## MICOS complex subunit MIC60 (5572730), Aedes aegypti

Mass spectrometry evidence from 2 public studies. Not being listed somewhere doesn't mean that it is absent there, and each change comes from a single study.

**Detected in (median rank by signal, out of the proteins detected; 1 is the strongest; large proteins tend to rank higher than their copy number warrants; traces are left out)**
testis (Aedes aegypti with Wolbachia pipientis) — no. 140 of 2400 (1 study)
Aag-2 cells (Aedes aegypti with Chikungunya virus) — no. 400 of 1300 (1 study)
Aag-2 cells — no. 510 of 1400 (1 study)

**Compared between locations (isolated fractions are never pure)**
Aedes aegypti | early embryo vs testis | 7.5x lower (n=3)